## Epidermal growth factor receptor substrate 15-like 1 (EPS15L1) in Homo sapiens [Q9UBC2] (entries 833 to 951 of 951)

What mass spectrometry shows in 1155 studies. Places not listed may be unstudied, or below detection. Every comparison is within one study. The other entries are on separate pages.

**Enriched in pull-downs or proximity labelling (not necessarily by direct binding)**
anti-AAK1 IP from wild-type vs AAK1 knockout cells — anti-AAK1 immunoprecipitates from human hTERT RPE1 cells — 4.4-fold (n=4)
AXL-BirA-HA pull-down vs BirA-HA alone, both stimulated with GAS6 — BioID streptavidin pull-downs from human LN229 glioblastoma cells — quantified only in AXL bait GAS6 (n=3)
BirA-TAZ pull-down vs BirA empty — streptavidin BioID pull-downs from human LX-2 hepatic stellate cells — 2.8-fold (n=3)
IFNAR1-TurboID vs Lyn11-GFP-TurboID, no IFN-α2 — streptavidin pull-downs of biotinylated proteins from human MRC-5/hTERT lung fibroblasts expressing TurboID fusions — 2.2-fold (n=2)
IFNAR1-TurboID vs Lyn11-GFP-TurboID, both with IFN-α2 for 20 min — streptavidin pull-downs of biotinylated proteins from human MRC-5/hTERT lung fibroblasts expressing TurboID fusions — 2.5-fold (n=3)
IFNAR1-TurboID vs Lyn11-GFP-TurboID, both with IFN-α2 for 60 min — streptavidin pull-downs of biotinylated proteins from human MRC-5/hTERT lung fibroblasts expressing TurboID fusions — 2.4-fold (n=3)
BirA-KINDLIN3 vs wild type, both with biotin — streptavidin pull-downs from human NB4 promyelocytic leukemia cells differentiated with ATRA for 7 days — quantified only in BirA-KINDLIN3 + biotin (n=3)
RPA70 pull-down vs IgG control — anti-RPA70 immunoprecipitates from FACS-sorted G1-phase human U-2 OS FUCCI cells vs anti-IgG control immunoprecipitates from FACS-sorted G1-phase human U-2 OS FUCCI cells — quantified only in RPA70 IP (n=4)

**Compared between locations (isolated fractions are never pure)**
late vs early endosomes, infected without amphotericin B — Homo sapiens A549 cells — 2.2-fold lower (n=3)
nucleus vs cytosol, resting cells — Homo sapiens CD4+ T cells — 3.2-fold lower (n=3)
membrane/organelle fraction vs cytosol, resting cells — Homo sapiens CD4+ T cells — 1.8-fold lower (n=3)
CD8+ T cells vs B cells — Homo sapiens — 1.7-fold lower (n=4)
isolated cerebral vessels vs bulk cortical tissue — cortical brain tissue of healthy adult humans — 1.9-fold lower (n=4)
cortical plate vs ventricular zone — microdissected layers of human developing neocortex — 2.4-fold higher (n=4, technical repeats)
nuclear vs cytoplasmic fraction, mock-infected — Homo sapiens foreskin fibroblasts — 1.7-fold lower (n=3)
microsomes vs cell lysate — human HEK293T cells expressing cleavable epitope-tagged REEP5 — 1.5-fold lower (n=3)
microsomes vs cell lysate — human HEK293T cells expressing cleavable epitope-tagged SEC61b — 1.7-fold lower (n=3)
hepatic stellate cells vs hepatocytes — Homo sapiens — 3.9-fold higher (n=3)
HepG2 cells vs PH5CH hepatocytes — Homo sapiens — 1.5-fold lower (n=3)
HUVECs vs iPSCs — Homo sapiens — 2-fold higher (n=3)
neurites vs somata, wild-type ZNF804A — Homo sapiens iPSC-derived cortical neurons — 1.7-fold higher (n=5)
KURAMOCHI vs NIHOVCAR3 cells — Homo sapiens — 2.1-fold higher (n=6)
liver sinusoidal endothelial cells vs hepatocytes — Homo sapiens — 4.1-fold higher (n=3)
MCF-7 vs HEK293 cells — Homo sapiens — 1.9-fold higher (n=3)
nucleus vs cytosol — human neural stem cells — 1.5-fold lower (n=4)
hSYN1::dTomato+ neurons vs SOX2::EGFP+ progenitors at day 60 — Homo sapiens — 1.3-fold higher (n=3)
RKO cells vs iPSCs — Homo sapiens — 1.6-fold higher (n=3)
skull vs pelvis — Homo sapiens — 1.6-fold higher (n=15)

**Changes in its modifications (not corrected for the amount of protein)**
K531 ubiquitination (diGly remnant on lysine) (Q9UBC2): CCNF knockout vs wild type — human SH-SY5Y cells — 1.6-fold higher (n=4)
K604 ubiquitylation (GlyGly on lysine) (Q9UBC2): atrial fibrillation vs sinus rhythm — left atrial appendage tissue of patients undergoing cardiac valve surgery — 1.9-fold higher (n=3)
K664 ubiquitination (GlyGly-Lys) (Q9UBC2): SARS-CoV-2 infection (24 h) vs mock — human A549-ACE2 cells — 3.4-fold lower (n=4)
K664 ubiquitination (GlyGly on lysine) (Q9UBC2): 3-IB-PP1 (5 min) vs DMSO — human TMD8 B-cell lymphoma cells expressing analog-sensitive CSK-T266G — 2-fold higher (n=3)
K679 ubiquitination (GlyGly-Lys) (Q9UBC2): SARS-CoV-2 infection (24 h) vs mock — human A549-ACE2 cells — 1.7-fold lower (n=4)
K694 ubiquitination (GlyGly-Lys) (Q9UBC2): SARS-CoV-2 infection (24 h) vs mock — human A549-ACE2 cells — 2.3-fold lower (n=4)
K701 ubiquitination (GlyGly-Lys) (Q9UBC2): SARS-CoV-2 infection (24 h) vs mock — human A549-ACE2 cells — 2.7-fold lower (n=4)
K701 ubiquitination (GlyGly on lysine) (Q9UBC2): CSK inhibitor (5 min) vs DMSO — human TMD8 B-cell lymphoma cells — 3.4-fold higher (n=2)
K701 ubiquitination (GlyGly on lysine) (Q9UBC2): 3-IB-PP1 (5 min) vs DMSO — human TMD8 B-cell lymphoma cells expressing analog-sensitive CSK-T266G — 1.8-fold higher (n=3)
K829 ubiquitination (GlyGly-Lys) (Q9UBC2): SARS-CoV-2 infection (24 h) vs mock — human A549-ACE2 cells — 1.7-fold lower (n=4)
K848 ubiquitylation (GlyGly on lysine) (Q9UBC2): atrial fibrillation vs sinus rhythm — left atrial appendage tissue of patients undergoing cardiac valve surgery — 1.8-fold higher (n=3)
S229 phosphorylation (Q9UBC2): 30 min anti-IgM stimulation vs unstimulated, both with DMSO solvent — human BL-2 Burkitt lymphoma cells — 1.4-fold higher (n=2)
S229 phosphorylation (Q9UBC2): CRP-XL (10 µg/ml, 5 min) vs resting — washed blood platelets from healthy adult volunteers — 1.4-fold higher (n=5)
S229 phosphorylation (Q9UBC2): activation for 6 h vs unstimulated — human Jurkat T cells — 1.9-fold lower (n=3)
S229 phosphorylation (Q9UBC2): activation for 18 h vs unstimulated — human Jurkat T cells — 1.6-fold higher (n=3)
S229 phosphorylation (Q9UBC2): 500 nM HSND80 (4 h) vs DMSO — human MDA-MB-231 breast cancer cells — 1.7-fold lower (n=4)
S229 phosphorylation (Q9UBC2): z-VAD-FMK added to carfilzomib vs carfilzomib alone — human MM.1S multiple myeloma cells — 1.7-fold higher (n=3)
S229 phosphorylation (Q9UBC2): cisplatin for 24 h vs untreated, V5 control cells — human OVCAR5 ovarian cancer cells — 2.3-fold lower (n=4)
S229 phosphorylation (Q9UBC2): cisplatin for 24 h vs untreated, V5-CT45 cells — human OVCAR5 ovarian cancer cells — 2.9-fold lower (n=4)
S229 phosphorylation (Q9UBC2): DYRK1A(WT)-SFB overexpression vs parental — human RPE-1 retinal pigment epithelial cells — 1.6-fold higher (n=4)
S229 phosphorylation (Q9UBC2): 2 µM rosiglitazone vs solvent control — differentiated human SGBS adipocytes at day 12 — 8.1-fold higher (n=4)
S229 phosphorylation (Q9UBC2): SCF (8 min) vs untreated — human skin-derived mast cells cultured from skin — 2.4-fold higher (n=3)
S229 phosphorylation (Q9UBC2): SCF (30 min) vs untreated — human skin-derived mast cells cultured from skin — 4.8-fold higher (n=3)
S229 phosphorylation (Q9UBC2): SCF (8 min) vs untreated — human skin-derived mast cells cultured from foreskin tissue — 2.4-fold higher (n=3)
S229 phosphorylation (Q9UBC2): SCF (30 min) vs untreated — human skin-derived mast cells cultured from foreskin tissue — 4.8-fold higher (n=3)
S235 phosphorylation (Q9UBC2): 10% serum (10 min) vs untreated — human ML-1 cells — 2.4-fold lower (n=4)
S241 phosphorylation (Q9UBC2): 10% serum (10 min) vs untreated — human BT-474 cells — 34-fold higher (n=4)
S241 phosphorylation (Q9UBC2): 10% serum (10 min) vs untreated — human cardiac myocytes (HCM) in culture — 15-fold higher (n=4)
S241 phosphorylation (Q9UBC2): activation for 15 min vs unstimulated — human Jurkat T cells — 1.7-fold higher (n=3)
S241 phosphorylation (Q9UBC2): cisplatin for 24 h vs untreated, V5 control cells — human OVCAR5 ovarian cancer cells — 2.6-fold higher (n=4)
S241 phosphorylation (Q9UBC2): 2 µM rosiglitazone vs solvent control — differentiated human SGBS adipocytes at day 12 — 11-fold higher (n=4)
S244 phosphorylation (Q9UBC2): 10% serum (10 min) vs untreated — human DLD-1 cells — 26-fold higher (n=4)
S244 phosphorylation (Q9UBC2): 10% serum (10 min) vs untreated — human ML-1 cells — 1.5-fold higher (n=4)
S244 phosphorylation (Q9UBC2): cisplatin for 24 h vs untreated, V5-CT45 cells — human OVCAR5 ovarian cancer cells — 7-fold higher (n=4)
S253 phosphorylation (Q9UBC2): monkeypox virus infection (24 h) vs mock — human foreskin fibroblast HFF-1 cells — 1.6-fold higher (n=5)
S253 phosphorylation (Q9UBC2): cisplatin for 24 h vs untreated, V5-CT45 cells — human OVCAR5 ovarian cancer cells — 2.5-fold higher (n=4)
S255 phosphorylation (Q9UBC2): CT45 siRNA vs control siRNA, carboplatin — human 59M ovarian cancer cells — 1.5-fold lower (n=4)
S255 phosphorylation (Q9UBC2): USP7 inhibitor (4 h) vs untreated — human retinal pigment epithelial cells — 1.5-fold lower (n=2)
S255 phosphorylation (Q9UBC2): okadaic acid vs untreated — human retinal pigment epithelial cells — 2.2-fold lower (n=3)
S255 phosphorylation (Q9UBC2): DYRK1B-SFB overexpression (doxycycline, 36 h) vs DYRK1B control line — human RPE1 epithelial cells — 1.4-fold lower (n=2)
S255 phosphorylation (Q9UBC2): 2 µM rosiglitazone vs solvent control — differentiated human SGBS adipocytes at day 12 — 2.9-fold higher (n=4)
S255 phosphorylation (Q9UBC2): LB-100 (4 µM, 12 h) vs untreated — human SW-480 colorectal adenocarcinoma cells — 1.6-fold lower (n=4)
S374 phosphorylation (Q9UBC2): 30 min anti-IgM stimulation vs unstimulated, both with DMSO solvent — human BL-2 Burkitt lymphoma cells — 1.6-fold higher (n=2)
S374 phosphorylation (Q9UBC2): vvDD-IL2 vaccinia virus infection vs mock — human PANC-1 pancreatic carcinoma cells — 2.2-fold higher (n=4)
S374 phosphorylation (Q9UBC2): okadaic acid vs untreated — human retinal pigment epithelial cells — 4.6-fold higher (n=3)
S377 phosphorylation (Q9UBC2): 30 min anti-IgM stimulation vs unstimulated, both with DMSO solvent — human BL-2 Burkitt lymphoma cells — 1.4-fold higher (n=2)
S377 phosphorylation (Q9UBC2): Salmonella infection (30 min) vs uninfected — human HCT116 cells — 6.8-fold higher (n=3)
S377 phosphorylation (Q9UBC2): Salmonella infection (2 h) vs uninfected — human HCT116 cells — 7.5-fold higher (n=3)
S377 phosphorylation (Q9UBC2): vvDD-IL2 vaccinia virus infection vs mock — human PANC-1 pancreatic carcinoma cells — 1.4-fold higher (n=4)
S377 phosphorylation (Q9UBC2): okadaic acid vs untreated — human retinal pigment epithelial cells — 1.6-fold higher (n=3)
S377 phosphorylation (Q9UBC2): TNF (3 h) vs DMSO vehicle — human U937 cells (control clones) — 2.4-fold higher (n=7)
S560 phosphorylation (Q9UBC2): CRP-XL (10 µg/ml, 5 min) vs resting — washed blood platelets from healthy adult volunteers — 1.5-fold lower (n=5)
S560 phosphorylation (Q9UBC2): 2 µM rosiglitazone vs solvent control — differentiated human SGBS adipocytes at day 12 — 3.1-fold higher (n=4)
S575 phosphorylation (Q9UBC2): CRP-XL (10 µg/ml, 5 min) vs resting — washed blood platelets from healthy adult volunteers — 1.7-fold lower (n=5)
S575 phosphorylation (Q9UBC2): 2 µM rosiglitazone vs solvent control — differentiated human SGBS adipocytes at day 12 — 1.8-fold higher (n=4)
S593 phosphorylation (Q9UBC2): 30 min anti-IgM stimulation vs unstimulated, both with DMSO solvent — human BL-2 Burkitt lymphoma cells — 2.3-fold higher (n=2)
S593 phosphorylation (Q9UBC2): 10% serum (10 min) vs untreated — human BT-474 cells — 1.5-fold higher (n=4)
S593 phosphorylation (Q9UBC2): 10% serum (10 min) vs untreated — human cardiac myocytes (HCM) in culture — 2.4-fold higher (n=4)
S593 phosphorylation (Q9UBC2): 10% serum (10 min) vs untreated — human DLD-1 cells — 2.5-fold higher (n=4)
S593 phosphorylation (Q9UBC2): 10% serum (10 min) vs untreated — human HaCaT cells — 1.7-fold higher (n=4)
S593 phosphorylation (Q9UBC2): 10% serum (10 min) vs untreated — human ML-1 cells — 1.8-fold higher (n=4)
S593 phosphorylation (Q9UBC2): copanlisib plus subasumstat (24 h) vs vehicle control (24 h) — human pancreatic ductal adenocarcinoma cells — 1.6-fold lower (n=3)
S593 phosphorylation (Q9UBC2): okadaic acid vs untreated — human retinal pigment epithelial cells — 2-fold higher (n=3)
S593 phosphorylation (Q9UBC2): DYRK1B-SFB overexpression (doxycycline, 36 h) vs DYRK1B control line — human RPE1 epithelial cells — 1.4-fold higher (n=2)
S593 phosphorylation (Q9UBC2): additional 10% serum (10 min) vs untreated — human SU-DHL-4 cells — 1.8-fold higher (n=4)
S593 phosphorylation (Q9UBC2): LB-100 (4 µM, 12 h) vs untreated — human SW-480 colorectal adenocarcinoma cells — 2.3-fold higher (n=4)
S672 phosphorylation (Q9UBC2): 30 min anti-IgM stimulation vs unstimulated, both with DMSO solvent — human BL-2 Burkitt lymphoma cells — 3.1-fold higher (n=2)
S672 phosphorylation (Q9UBC2): 10% serum (10 min) vs untreated — human BT-474 cells — 4.1-fold higher (n=4)
S672 phosphorylation (Q9UBC2): 10% serum (10 min) vs untreated — human cardiac myocytes (HCM) in culture — 7.8-fold higher (n=4)
S672 phosphorylation (Q9UBC2): 10% serum (10 min) vs untreated — human DLD-1 cells — 7.6-fold higher (n=4)
S672 phosphorylation (Q9UBC2): 10% serum (10 min) vs untreated — human HaCaT cells — 9-fold higher (n=4)
S672 phosphorylation (Q9UBC2): 10% serum (10 min) vs untreated — human MIA PaCa-2 cells — 2.7-fold higher (n=4)
S672 phosphorylation (Q9UBC2): 10% serum (10 min) vs untreated — human ML-1 cells — 3.7-fold higher (n=4)
S672 phosphorylation (Q9UBC2): cisplatin for 24 h vs untreated, V5-CT45 cells — human OVCAR5 ovarian cancer cells — quantified only in CT45 untreated (n=4)
S697 phosphorylation (Q9UBC2): 30 min anti-IgM stimulation vs unstimulated, both with DMSO solvent — human BL-2 Burkitt lymphoma cells — 5.8-fold higher (n=2)
S708 phosphorylation (Q9UBC2): 10% serum (10 min) vs untreated — human HaCaT cells — 30-fold higher (n=4)
S708 phosphorylation (Q9UBC2): vvDD-IL2 vaccinia virus infection vs mock — human PANC-1 pancreatic carcinoma cells — 1.6-fold higher (n=4)
S717 phosphorylation (Q9UBC2): kinase-dead DYRK1A(K188R)-SFB vs wild-type DYRK1A-SFB overexpression — human RPE-1 retinal pigment epithelial cells — 1.5-fold higher (n=4)
S793 phosphorylation (Q9UBC2): 2 µM rosiglitazone vs solvent control — differentiated human SGBS adipocytes at day 12 — 6.7-fold higher (n=4)
S793 phosphorylation (Q9UBC2): differentiated adipocytes (solvent) vs preadipocytes — differentiated human SGBS adipocytes at day 12 vs human SGBS preadipocytes — quantified only in solvent (n=4)
S836 phosphorylation (Q9UBC2): 30 min anti-IgM stimulation vs unstimulated, both with DMSO solvent — human BL-2 Burkitt lymphoma cells — 1.8-fold higher (n=2)
S845 phosphorylation (Q9UBC2): 10% serum (10 min) vs untreated — human ML-1 cells — 20-fold higher (n=4)
T239 phosphorylation (Q9UBC2): Salmonella infection (30 min) vs uninfected — human HCT116 cells — 2-fold lower (n=3)
T366 phosphorylation (Q9UBC2): 10% serum (10 min) vs untreated — human ML-1 cells — 200-fold lower (n=4)
T366 phosphorylation (Q9UBC2): DYRK1B-SFB overexpression (doxycycline, 36 h) vs DYRK1B control line — human RPE1 epithelial cells — 1.4-fold higher (n=2)
T381 phosphorylation (Q9UBC2): CRP-XL (10 µg/ml, 5 min) vs resting — washed blood platelets from healthy adult volunteers — 1.9-fold lower (n=5)
T577 phosphorylation (Q9UBC2): 2 µM rosiglitazone vs solvent control — differentiated human SGBS adipocytes at day 12 — 2.6-fold higher (n=4)
T612 phosphorylation (Q9UBC2): vvDD-IL2 vaccinia virus infection vs mock — human PANC-1 pancreatic carcinoma cells — 2-fold higher (n=4)
T612 phosphorylation (Q9UBC2): copanlisib (24 h) vs vehicle control (24 h) — human pancreatic ductal adenocarcinoma cells — 2.3-fold lower (n=3)
T612 phosphorylation (Q9UBC2): copanlisib plus subasumstat (24 h) vs vehicle control (24 h) — human pancreatic ductal adenocarcinoma cells — 2-fold lower (n=3)
Y30 phosphorylation (Q9UBC2): 30 min anti-IgM stimulation vs unstimulated, both with DMSO solvent — human BL-2 Burkitt lymphoma cells — 2.5-fold higher (n=2)